**Gemcitabine versus saline in AsPC-1 pancreatic cancer xenograft tumors in nude mice: negative-mode metabolites**

Nude mice carrying subcutaneous tumors from human AsPC-1 pancreatic cancer cells were given 25 mg/kg gemcitabine or saline intraperitoneally twice a week for three weeks, and whole tumors were analysed by targeted triple-quadrupole LC-MS/MS in negative ion mode. Gemcitabine is a deoxycytidine analogue that, once phosphorylated, inhibits ribonucleotide reductase and is built into DNA, disturbing nucleotide pools and DNA synthesis.

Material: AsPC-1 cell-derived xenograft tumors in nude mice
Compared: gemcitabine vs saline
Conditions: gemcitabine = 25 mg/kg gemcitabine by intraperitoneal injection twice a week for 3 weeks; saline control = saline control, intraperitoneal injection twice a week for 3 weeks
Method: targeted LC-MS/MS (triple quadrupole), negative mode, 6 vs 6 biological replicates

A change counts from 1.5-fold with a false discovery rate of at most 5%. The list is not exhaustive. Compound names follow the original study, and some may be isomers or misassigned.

Of 38 compounds tested, 2 were higher and none lower in “gemcitabine” than in “saline control”.

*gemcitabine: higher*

| compound | factor |
| --- | --- |
| Indoxyl sulfate | 2.6-fold |
| dUMP | 1.7-fold |

Very few metabolites shifted. dUMP, the pyrimidine nucleotide that is converted to thymidylate, is higher with treatment, in keeping with the drug acting on nucleotide metabolism. Indoxyl sulfate is made by the host liver from gut bacterial indole and reaches the tumor through the blood, so its rise more likely reflects systemic effects such as altered kidney clearance than tumor-cell metabolism.